## Protein FMC1 homolog (FMC1) in Homo sapiens

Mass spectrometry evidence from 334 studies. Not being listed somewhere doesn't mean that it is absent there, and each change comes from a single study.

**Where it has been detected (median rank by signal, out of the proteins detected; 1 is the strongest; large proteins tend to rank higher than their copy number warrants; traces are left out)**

Merkel cell carcinoma xenograft tumor (Homo sapiens with Mus musculus); rank 280 of 11000 (1 study)
blastocyst; rank 300 of 5800 (1 study)
hESC-derived organoids; rank 410 of 7200 (1 study)
NLF cells; rank 370 of 3600 (1 study)
peripheral blood leukocytes; rank 400 of 4100 (1 study)
stem cell-derived islets; rank 500 of 4700 (1 study)
THP-1 macrophages (Homo sapiens with Vaccinia virus); rank 700 of 7200 (1 study)
K029A cells; rank 660 of 6300 (1 study)
SK-N-BE(2) cells; rank 760 of 7600 (1 study)
ACH-3P cells; rank 480 of 2600 (1 study)
NBL-S cells; rank 630 of 3900 (1 study)
colon organoids; rank 910 of 7500 (1 study)
germinal vesicle oocytes; rank 880 of 6000 (1 study)
SEM cells; rank 1100 of 8100 (1 study)
iPSC-derived dopaminergic neurons; rank 1100 of 8800 (1 study)
LM2 cells; rank 1000 of 7400 (1 study)
HFFF-TERT fibroblasts (Homo sapiens with human cytomegalovirus); rank 950 of 5800 (1 study)
cultured adipocytes; rank 1100 of 6000 (1 study)
fibroblasts (Homo sapiens with Murine respirovirus); rank 1200 of 7300 (1 study)
HFFF-TERT fibroblasts; rank 1100 of 5700 (1 study)
HFFF-TERT fibroblasts (Homo sapiens with Vaccinia virus); rank 1100 of 5800 (1 study)
left ventricle myocardium; rank 760 of 2800 (1 study)
2-cell embryo; rank 1200 of 6100 (1 study)
occipital artery; rank 1000 of 4200 (1 study)
craniopharyngioma; rank 1100 of 5300 (1 study)
neurons; rank 1200 of 5800 (1 study)
Flp-In T-REx 293 cells; rank 1400 of 8300 (1 study)
H4 neuroglioma cells; rank 930 of 3500 (1 study)
double-positive cells; rank 1200 of 5800 (1 study)
MAST109 cells; rank 1600 of 8700 (1 study)
transplanted colon organoids; rank 1200 of 4700 (1 study)
T-REx-293 cells; rank 1600 of 8900 (1 study)
KCNR cells; rank 1700 of 8700 (1 study)
endometrium; rank 1100 of 4000 (1 study)
NIH:OVCAR-3 cells; rank 1300 of 4900 (1 study)
teratoma; rank 1100 of 3400 (1 study)
heart; rank 1200 of 4200 (3 studies, 1100 to 1300)
Mast97 cells; rank 1900 of 8700 (1 study)
left ventricle; rank 1500 of 5600 (4 studies, 790 to 3500)
IMR-90 cells; rank 1800 of 7500 (1 study)
myocardium; rank 1100 of 2800 (1 study)
IGROV1 cells; rank 1600 of 5200 (1 study)
HEK293T cells; rank 1800 of 7200 (13 studies, middle half 880 to 3500)
KURAMOCHI cells; rank 1600 of 5100 (1 study)
ES-2 cells; rank 1600 of 4800 (1 study)
OVSAHO cells; rank 1600 of 5000 (1 study)
Hs 578T cells; rank 1700 of 5500 (1 study)
kidney tubules; rank 1700 of 5000 (1 study)
heart left ventricle; rank 2000 of 6800 (2 studies, 1600 to 2400)
22Rv1 cells; rank 1900 of 6000 (3 studies, 1200 to 2200)
primary hepatocytes; rank 1800 of 5400 (2 studies, 1800 to 1900)
temporal artery; rank 1600 of 4200 (1 study)
thyroid; rank 1200 of 2200 (1 study)
kidney; rank 2000 of 6400 (1 study)
right atrium; rank 1800 of 5200 (2 studies, 1500 to 2200)
THP-1 macrophages; rank 2100 of 6300 (2 studies, 720 to 3500)
bone marrow plasma cells; rank 1700 of 3900 (1 study)
left atrium; rank 1900 of 5300 (1 study)
prostate cancer organoids; rank 2300 of 7100 (1 study)
ovary; rank 1300 of 2300 (1 study)
cardiac microtissues; rank 1400 of 2800 (1 study)
interventricular septum; rank 2000 of 5400 (1 study)
subcutaneous adipose tissue; rank 1800 of 3900 (1 study)
iPSC-derived cardiomyocytes; rank 2600 of 8800 (2 studies, 1000 to 4200)
KM12C cells; rank 2300 of 6800 (1 study)
KM12SM cells; rank 2300 of 6700 (1 study)
colorectal cancer organoids; rank 1900 of 4600 (2 studies, 530 to 3300)
CaOV3 cells; rank 2000 of 5000 (1 study)
colon goblet cells; rank 2400 of 6800 (1 study)
SW1463 cells; rank 2700 of 8600 (1 study)
AC16 cells; rank 2400 of 6500 (2 studies, 1500 to 3200)
Flp-In 293 cells; rank 2600 of 7700 (1 study)
hepatocyte-like cells; rank 1700 of 3300 (1 study)
A375 cells; rank 2700 of 8000 (4 studies, 1800 to 6200)
MCF-7 cells; rank 2500 of 6800 (12 studies, middle half 1900 to 3100)
liver; rank 2100 of 4900 (12 studies, middle half 1900 to 2800)
OVCAR-3 cells; rank 2800 of 8700 (2 studies, 2700 to 2900)
colorectal adenoma; rank 2200 of 5200 (2 studies, 1600 to 2700)
pancreatic cancer cells; rank 2600 of 7000 (2 studies, 2000 to 3100)
right ventricle myocardium; rank 1600 of 2600 (1 study)
EA.hy926 cells; rank 2800 of 7900 (2 studies, 2300 to 3200)
AML cells; rank 2500 of 6200 (2 studies, 2200 to 2800)
MEG-01 cells; rank 2700 of 7400 (1 study)
WaGa cells (Homo sapiens with Merkel cell polyomavirus); rank 2000 of 4000 (1 study)
infrarenal aorta; rank 1600 of 2300 (1 study)
HEK293 cells; rank 2800 of 7300 (17 studies, middle half 1900 to 3600)
prefrontal cortex; rank 3000 of 8500 (1 study)
H441 cells; rank 2900 of 7700 (2 studies, 840 to 4900)
HEK293 Flp-In cells; rank 3000 of 8400 (1 study)
tonsil; rank 1500 of 2200 (1 study)
pancreatic cancer cell lines; rank 1900 of 3500 (1 study)
hepatocytes; rank 1800 of 2900 (2 studies, 1300 to 2300)
soleus muscle; rank 2000 of 3600 (1 study)
jejunal enteroids; rank 2700 of 6700 (1 study)
MV4-11 cells; rank 2900 of 7400 (3 studies, 930 to 4200)
anus; rank 1700 of 2600 (1 study)
LX-2 cells; rank 2900 of 7300 (2 studies, 2000 to 3800)
BT-474 cells; rank 3100 of 8000 (2 studies, 2900 to 3300)
SW480 cells; rank 2900 of 6700 (4 studies, 2400 to 3600)
293T cells; rank 3100 of 7600 (1 study)
adrenal gland; rank 3000 of 6900 (2 studies, 2000 to 3900)
iPSC-derived midbrain dopaminergic neurons; rank 2900 of 6800 (2 studies, 1500 to 4400)
liver spheroids; rank 2800 of 5900 (1 study)
prostate cancer cells; rank 3600 of 9600 (1 study)
293T cells (Homo sapiens with Severe acute respiratory syndrome coronavirus 2); rank 3200 of 7600 (1 study)
SK-OV-3 cells; rank 2500 of 4900 (2 studies, 2200 to 2900)
neural stem cells; rank 3400 of 8400 (2 studies, 3200 to 3500)
LGG275 astrocytoma cells; rank 2700 of 5300 (1 study)
SW620 cells; rank 3000 of 6700 (2 studies, 2700 to 3300)
skin tumor; rank 3000 of 6500 (1 study)
fibroblasts; rank 3200 of 7500 (2 studies, 1200 to 5200)
PC-3 cells; rank 3200 of 7200 (2 studies, 3100 to 3200)
A431 cells; rank 2500 of 4400 (1 study)
MCF10A cells; rank 3200 of 7300 (4 studies, 2600 to 4800)
mobilized peripheral blood CD34+ cells; rank 3400 of 8300 (1 study)
Huh7 cells (Homo sapiens with Severe acute respiratory syndrome coronavirus 2); rank 3300 of 7600 (1 study)
Huh7 cells; rank 3300 of 7600 (7 studies, 2500 to 6200)
diffuse intrinsic pontine glioma cells; rank 2300 of 3800 (1 study)
cardiac endothelial cells; rank 3500 of 8400 (1 study)
PSN1 cells; rank 3700 of 8900 (1 study)
sperm; rank 3200 of 6800 (2 studies, 3000 to 3500)
SH-SY5Y cells; rank 3600 of 8400 (9 studies, middle half 3200 to 4800)
HepG2 cells; rank 3500 of 7900 (8 studies, middle half 2800 to 4100)
ovarian tumor; rank 3700 of 8900 (1 study)
A549 cells; rank 3400 of 7400 (13 studies, middle half 2600 to 3700)
RKO cells; rank 3400 of 7300 (1 study)
DLD-1 cells; rank 3800 of 8900 (3 studies, 3000 to 4100)
occipital cortex; rank 2500 of 3800 (1 study)
LNCaP cells; rank 3300 of 6600 (3 studies, 980 to 6100)
pancreatic neuroendocrine neoplasm; rank 3400 of 7000 (1 study)
kidney endothelial cells; rank 3700 of 8500 (1 study)
lung endothelial cells; rank 3800 of 8500 (1 study)
liver endothelial cells; rank 3800 of 8400 (1 study)
aortic endothelial cells; rank 3900 of 8600 (1 study)
CD4+ T cells; rank 3700 of 7700 (2 studies, 2800 to 4600)
MIA PaCa-2 cells; rank 3200 of 6000 (4 studies, 2800 to 3800)
HCT116 cells; rank 3600 of 7300 (10 studies, middle half 2800 to 3900)
HAP1 cells; rank 3500 of 7000 (6 studies, 2900 to 4700)
A549 cells (Homo sapiens with Influenza A virus); rank 3900 of 8800 (2 studies, 3300 to 4600)
MCF7 and T47D cells; rank 3700 of 7400 (1 study)
brain endothelial cells; rank 3900 of 8500 (1 study)
umbilical vein endothelial cells; rank 3300 of 5900 (3 studies, 3200 to 3300)
iPSC-derived neurons; rank 3800 of 7600 (2 studies, 3400 to 4100)
pancreas; rank 3400 of 6200 (1 study)
rectal cancer; rank 2700 of 4000 (1 study)
K562 cells; rank 3600 of 7000 (8 studies, middle half 3500 to 3800)
U2OS cells; rank 3900 of 8100 (4 studies, 1100 to 5300)
HFFF2 cells (Homo sapiens with Human betaherpesvirus 5); rank 3600 of 6800 (1 study)
KMS-34 cells; rank 3000 of 4700 (1 study)
HUVEC; rank 4100 of 8900 (2 studies, 3800 to 4500)
acute myeloid leukemia cells; rank 2900 of 4300 (1 study)
OPM-2 cells; rank 4000 of 8100 (1 study)
Huh7 cells (Homo sapiens with MERS coronavirus); rank 3700 of 6900 (1 study)
colorectal tumor; rank 4400 of 10000 (1 study)
CD8+ CAR-T cells; rank 3500 of 6400 (1 study)
pancreatic stellate cells; rank 2900 of 4200 (1 study)
NCI-H2030 cells; rank 3500 of 6200 (1 study)
lung; rank 3400 of 5600 (2 studies, 1600 to 5200)
A2780 cells; rank 3900 of 7300 (3 studies, 1700 to 4200)
melanoma; rank 3500 of 6100 (2 studies, 2500 to 4600)
OV231 cells; rank 3900 of 7200 (1 study)
leukemic stem/progenitor cells; rank 4100 of 7800 (1 study)
JHOC-5 cells; rank 3800 of 6900 (2 studies, 1700 to 6000)
jejunal enterocytes; rank 3600 of 6200 (1 study)
pancreatic islets; rank 3900 of 6900 (1 study)
neural progenitor cells; rank 4000 of 7300 (3 studies, 2300 to 4200)
DKFZ-BT66 cells; rank 3500 of 5700 (1 study)
kidney cortex; rank 3700 of 6200 (1 study)
Jurkat cells; rank 4100 of 7500 (5 studies, 710 to 4900)
Ishikawa cells; rank 3900 of 6800 (1 study)
valve interstitial cells; rank 4100 of 7600 (1 study)
LS180 cells; rank 4900 of 11000 (1 study)
dermal fibroblasts; rank 3800 of 6400 (3 studies, 3700 to 5700)
anterior lens capsule; rank 3500 of 5500 (1 study)
PANC-1 cells; rank 4400 of 8200 (2 studies, 4000 to 4700)
pancreatic tumor; rank 4200 of 7600 (1 study)
HT-29 cells; rank 4400 of 8300 (4 studies, 2300 to 4800)
astrocytes (Homo sapiens with Human immunodeficiency virus 1 with Severe acute respiratory syndrome coronavirus 2); rank 3600 of 5600 (1 study)
dermal microvascular endothelial cells; rank 4000 of 6700 (2 studies, 3900 to 4100)
Ramos cells; rank 3600 of 5500 (2 studies, 2800 to 4400)
astrocytes (Homo sapiens with Severe acute respiratory syndrome coronavirus 2); rank 3600 of 5600 (1 study)
cerebral organoids; rank 4300 of 7500 (3 studies, 2100 to 4800)
N/TERT-1 keratinocytes; rank 4100 of 6900 (1 study)
TT cells; rank 4400 of 8100 (1 study)
CD4+ CAR-T cells; rank 3500 of 5100 (1 study)
WM239A cells; rank 4200 of 7100 (1 study)
blood outgrowth endothelial cells; rank 4600 of 8300 (1 study)
BE(2)-C cells; rank 4300 of 7400 (1 study)
astrocytes; rank 3800 of 5600 (1 study)
lentoid bodies; rank 4800 of 8700 (1 study)
SK-MEL-2 cells; rank 4200 of 6600 (1 study)
endothelial colony forming cells; rank 4800 of 8300 (1 study)
ARPE-19 cells; rank 4300 of 6600 (2 studies, 3100 to 5500)
H1299 cells; rank 4600 of 7500 (2 studies, 4500 to 4700)
lymphoma cell lines; rank 5100 of 9100 (1 study)
iPSC-derived neuronal cells; rank 4700 of 7600 (1 study)
induced neurons; rank 4700 of 7600 (3 studies, 1400 to 5100)
SU.86.86 cells; rank 4900 of 7900 (1 study)
MDA-MB-231 cells; rank 5300 of 9300 (3 studies, 1900 to 5400)
HFFF2 cells; rank 4500 of 6700 (1 study)
NCI-H1975 cells; rank 4900 of 7900 (1 study)
gastric cancer cell lines; rank 4900 of 7500 (1 study)
SK-MEL-28 cells; rank 5900 of 11000 (1 study)
T-ALL cells; rank 4900 of 7500 (1 study)
iPSC-derived macrophages; rank 5500 of 9100 (1 study)
KYSE-270 cells; rank 5300 of 8300 (1 study)
GSC456 glioblastoma stem cells; rank 4900 of 7000 (1 study)
iPSC-derived neural cells; rank 5500 of 8300 (1 study)
OCI-Ly1 cells; rank 5500 of 7900 (1 study)
trophectoderm-like cells; rank 5700 of 8600 (1 study)
MDA-MB-468 cells; rank 6000 of 8800 (2 studies, 4600 to 7400)

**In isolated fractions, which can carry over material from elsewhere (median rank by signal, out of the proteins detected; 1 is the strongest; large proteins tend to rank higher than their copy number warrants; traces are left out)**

HEK293T cells, mitochondria; rank 350 of 2700 (1 study)
fibroblasts, nucleus; rank 900 of 6600 (1 study)
fibroblasts, nucleus (Homo sapiens with Murine respirovirus); rank 1000 of 6600 (1 study)
HEK293 cells, mitochondria; rank 1300 of 6900 (3 studies, 360 to 2000)
pancreatic cancer cell lines, cell surface; rank 940 of 3600 (1 study)
fibroblasts, organelles; rank 1300 of 6700 (1 study)
fibroblasts, organelles (Homo sapiens with Murine respirovirus); rank 1400 of 6700 (1 study)
fibroblasts, cytosol; rank 1400 of 6100 (1 study)
fibroblasts, cytosol (Homo sapiens with Murine respirovirus); rank 1400 of 5900 (1 study)
IMR-90 cells, soluble fraction; rank 1700 of 7100 (1 study)

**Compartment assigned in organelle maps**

mitochondrion; Flp-In 293 cells, liver, HEK293 cells, A549 cells
nucleus (UniProt gives mitochondrion); NCI-H1568 cells, NCI-H2009 cells, NCI-H727 cells

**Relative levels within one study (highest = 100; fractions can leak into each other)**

HCC1419 cells 100, MCF7 cells 95, CAL-51 cells 70, MDA-MB-157 cells 59, down to HCC38 cells 41
SK-MEL-3 cells 100, SH-4 cells 76, A375 cells 60, G-361 cells 39, down to SK-MEL-1 cells 29
Kasumi-10 cells 100, 380 cells 81, TANOUE cells 79, NALM-6 cells 76, down to COG-LL-332h cells 40
HEK293T cells 100, CAL-33 cells 70, Jurkat cells 64, SK-N-AS cells 37
HuH-6 cells 100, HuH-1 cells 88, PH5CH hepatocytes 88, HepG2 cells 82, down to HLF cells 30
MCF7 cells 100, NCI-H2030 cells 59, NCI-H1975 cells 55, Jurkat cells 50, down to A431 cells 19
PH5CM-LTb1 cells 100, Huh-6 cells 97, PH5CH-LTm cells 92, HuH-1 cells 86, down to HLF cells 28
GIN28 cells 100, astrocytes 93, GIN31 cells 62, GIN8 cells 40
NIH:OVCAR-3 cells 100, KURAMOCHI cells 83, OVSAHO cells 78, IGROV1 cells 75, down to SK-OV-3 cells 49
fractions of neural stem cells: cytosol 100, whole 75, nucleus 28
fractions of MDA-MB-231 cells: motile vesicles 100, blebbisomes 44, large extracellular vesicles 9, small extracellular vesicles 3

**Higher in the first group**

human 22Rv1 prostate cancer cells vs human RWPE-1 benign prostate epithelial cells; 22Rv1 prostate cancer cells vs benign RWPE-1 cells, both in MEM: 2.9× (n=3)
migrasomes purified from human 786-O renal carcinoma cells; ITM2B knockdown vs control: 1.7× (n=3)
adipocytes differentiated in culture from stromal vascular fraction cells of human subcutaneous adipose tissue; rosiglitazone vs solvent control: 7.3× (n=7)
human HFFF-TERT fibroblasts, cell-surface glycoprotein enrichment; vaccinia virus infection (18 h) vs mock: 1.6× (n=2)
human HMC3 microglial cells; narciclasine (24 h) vs DMSO: 1.5× (n=3)
human Huh7 hepatoma cells; MERS-CoV infection (24 h) vs mock: 1.3× (n=3)
proliferative early-passage human IMR90 lung fibroblasts; Inflachromene (5 days) vs untreated: 2.2× (n=3)
human hiPSC-derived Ngn2-induced neurons vs human hiPSCs; Ngn2-induced neurons (18 days) vs hiPSCs: quantified only in iN neurons (n=2)
H9 human embryonic stem cells differentiating into induced neurons by NGN2 induction; day 4 vs day 0 of neuronal differentiation: 1.7× (n=2)
H9 human embryonic stem cells differentiating into induced neurons by NGN2 induction; day 6 vs day 0 of neuronal differentiation: 1.9× (n=2)
H9 human embryonic stem cells differentiating into induced neurons by NGN2 induction; day 8 vs day 0 of neuronal differentiation: 2× (n=2)
H9 human embryonic stem cells differentiating into induced neurons by NGN2 induction; day 10 vs day 0 of neuronal differentiation: 1.9× (n=2)
H9 human embryonic stem cells differentiating into induced neurons by NGN2 induction; day 12 vs day 0 of neuronal differentiation: 2× (n=2)
human iPSC-derived cells carrying doxycycline-inducible NGN2, cultured feeder-free; day 7 of neuronal induction vs undifferentiated iPSCs: 2.3× (n=3)
human iPSC-derived cells carrying doxycycline-inducible NGN2, cultured feeder-free; day 14 of neuronal induction vs undifferentiated iPSCs: 2.9× (n=3)
human Ff-I01 iPSCs differentiated into hepatocyte-like cells in 2D culture; day 17 of differentiation vs day 0 iPSCs: 1.9× (n=2)
human K029A melanoma cells; chronic BRAF-inhibitor resistant vs parental, both DMSO-treated: 1.7× (n=3)
human LNCaP prostate cancer cells vs human RWPE-1 benign prostate epithelial cells; LNCaP prostate cancer cells vs benign RWPE-1 cells, both in MEM: 7.1× (n=3)
human MCF7 breast cancer cells; tamoxifen-resistant (TAMR) vs parental, both serum-starved and unstimulated: 1.6× (n=3)
human MCF7 breast cancer cells; tamoxifen-resistant (TAMR) cells with 4-hydroxytamoxifen vs parental cells in normal medium: 1.8× (n=3)
human MM.1S multiple myeloma cells; E14 (1 µM, 18 h) vs DMSO: 1.8× (n=4)
human PANC-1 pancreatic cancer cells; PRLX-93936 (500 nM, 10 h) vs DMSO: 1.5× (n=3)
human pancreatic ductal adenocarcinoma cells; sotorasib (3 days) vs DMSO: 1.7× (n=3)
human PaTu-8902 pancreatic cancer cells; 5 uM brequinar (7 days) vs DMSO: 1.6× (n=3)
in vitro differentiated human SGBS adipocytes; 10 µM TBBPS vs DMSO (8 days): 1.5× (n=4)
in vitro differentiated human SGBS adipocytes; 10 µM TCBPA vs DMSO (8 days): 1.8× (n=4)
in vitro differentiated human SGBS adipocytes; 10 µM TCBPS vs DMSO (8 days): 1.8× (n=4)
human SH-SY5Y neuroblastoma cells; differentiated vs undifferentiated, wild type: 1.7× (n=3)
human SH-SY5Y neuroblastoma cells; retinoic acid in 10% FBS for 6 days vs undifferentiated: 1.9× (n=3)
human SH-SY5Y neuroblastoma cells; differentiation for 10 days vs undifferentiated, wild type: 3.1× (n=3)
human UM-Chor1 chordoma cells expressing Cas9; TBXT-inhibiting DARPin D4 vs control DARPin E3_5, both with non-targeting sgRNA: 2× (n=3)
human UM-Chor1 chordoma cells expressing Cas9; TBXT-inhibiting DARPin D4 vs control DARPin E3_5, both with IGFBP3 knockout: 1.7× (n=3)

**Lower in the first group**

human C3A hepatocellular carcinoma cells; 3D culture vs 2D culture: 1.5× (n=3)
cultured human cells; FBL knockdown vs scrambled control, 96 h: 1.6× (n=3)
human HCT116 colorectal cancer cells; BRG1 knockout after 8 months vs early time point: 1.3× (n=2)
mitoplasts from human HEK293 cells; ATPAF1, ATPAF2 and FMC1 triple knockout vs wild type: 15× (n=2)
hepatic progenitor cells (day 9 of differentiation) derived from human embryonic stem cells; HNF4A DNA-binding domain deletion vs wild type, at day 9: 1.7× (n=4)
immature hepatocytes (day 16 of differentiation) derived from human embryonic stem cells; HNF4A DNA-binding domain deletion vs wild type, at day 16: 2.3× (n=4)
human HT-29 colorectal adenocarcinoma cells; 25 µM mitragynine (24 h) vs DMSO vehicle: 1.6× (n=5)
human HT-29 colorectal adenocarcinoma cells; 50 µM mitragynine (24 h) vs DMSO vehicle: 1.7× (n=5)
liver tissue from patients with hepatocellular carcinoma; hepatocellular carcinoma tumor vs adjacent non-tumor tissue: 1.9× (n=124)
membrane proteins from human lung adenocarcinoma cell lines; CL1-5 cell line vs CL1-0 cell line: 1.9× (n=3)
primary human myotubes differentiated in culture from skeletal muscle myoblasts in serum-free medium; IGF1 supplementation vs none, day 3 of differentiation: 3.8× (n=4)
primary human myotubes differentiated in culture from skeletal muscle myoblasts in serum-free medium; IGF1 supplementation vs none, day 5 of differentiation: 1.8× (n=4)
human NCI-H660 cells; compound T (48 h) vs DMSO: 1.7× (n=3)

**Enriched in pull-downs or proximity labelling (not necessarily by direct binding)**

streptavidin pull-downs of mitochondrial fractions from human cultured cells expressing TurboID (BF) fusions; ATP5A pull-down vs mitochondrial-targeted control, empty vector, DMSO: 2.2× (n=3)
GlcNAz click-chemistry pull-downs from human HEK293T cells; GlcNAz labeling vs no GlcNAz: 9.8× (n=3)
antibody-guided proximity-labeling pull-downs from human HEK293T cells; anti-TOMM20 antibody vs control IgG: 4.9× (n=3)
anti-FLAG pull-downs from human HEK293T cells; NDUFAB1-FLAG pull-down vs wild-type control pull-down: 280× (n=3)
pull-downs from a mixed lysate of human Jurkat, MCF-7, MV4-11 and SK-N-BE2 cells; DDR1 pY484 phosphopeptide pull-down vs blocked beads: 2.9× (n=14, technical repeats)

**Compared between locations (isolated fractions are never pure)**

Homo sapiens CD4+ T cells; membrane/organelle fraction vs cytosol, resting cells: 3.1× higher (n=3)
Homo sapiens; cultured fibroblasts vs cultured keratinocytes: 1.9× lower (n=5)
Homo sapiens; HLE cells vs PH5CH hepatocytes: 1.9× lower (n=3)
extracellular vesicles from human MDA-MB-231 breast cancer cells; MoVes vs small EVs: 31× higher (n=3)
human neural stem cells; nucleus vs whole cell input: 2.7× lower (n=4)
human neural stem cells; nucleus vs cytosol: 3.4× lower (n=4)
Homo sapiens; hSYN1::dTomato+ neurons vs SOX2::EGFP+ progenitors at day 40: 2.1× higher (n=3)
Homo sapiens; PC3 vs 22RV1 cells, both vehicle controls in full medium: quantified only in 22RV1 control (n=2)
Homo sapiens; whole adipose tissue vs stromal vascular fraction: 1.7× higher (n=7)

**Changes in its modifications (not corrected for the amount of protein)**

K51 acetylation (Q96HJ9): human HAP1 cells; MS-275 (3 µM, 24 h) vs untreated: 1.4× lower (n=3)